Title: spuC-I (Polyamine:pyruvate transaminase), Pseudomonas putida

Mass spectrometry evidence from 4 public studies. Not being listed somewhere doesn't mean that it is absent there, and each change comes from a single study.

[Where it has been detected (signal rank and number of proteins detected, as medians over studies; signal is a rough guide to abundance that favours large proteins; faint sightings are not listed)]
- cultured cells — #1800 of 2600 (3 studies, 700 to 2100)

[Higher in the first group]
- 50 uM PQQ vs DMSO, start-phase culture [Pseudomonas putida KT2440 cells]: 1.7x (n=4)

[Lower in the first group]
- p-coumarate added to D-alanine and L-malate vs D-alanine and L-malate alone [engineered Pseudomonas putida KT2440 strain grown in M9 minimal medium]: quantified only in alanine + malate (n=3)